Title: B4DHL1 (cDNA FLJ56078, highly similar to Suppressor of hairy wing homolog 4) in Homo sapiens

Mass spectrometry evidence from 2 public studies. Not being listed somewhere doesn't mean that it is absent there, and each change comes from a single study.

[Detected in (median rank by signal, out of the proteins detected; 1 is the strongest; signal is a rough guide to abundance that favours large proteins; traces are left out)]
SEM cells  rank 4300 of 8100 (1 study)
Mast97 cells  rank 4600 of 8700 (1 study)
MAST109 cells  rank 5000 of 8700 (1 study)
KCNR cells  rank 5300 of 8700 (1 study)